Title: Oryza sativa Os03g0254800, Chorismate synthase

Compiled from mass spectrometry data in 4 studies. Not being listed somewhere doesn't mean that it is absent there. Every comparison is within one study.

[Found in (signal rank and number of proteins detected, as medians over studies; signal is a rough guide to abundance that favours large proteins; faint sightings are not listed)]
cultured cells [#670 of 1900 (1 study)]
leaf [#1600 of 7800 (3 studies, 1200 to 2700)]
seed [#2300 of 6000 (1 study)]

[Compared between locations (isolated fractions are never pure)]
seed vs leaf, in Oryza sativa: 2.3-fold lower (n=3)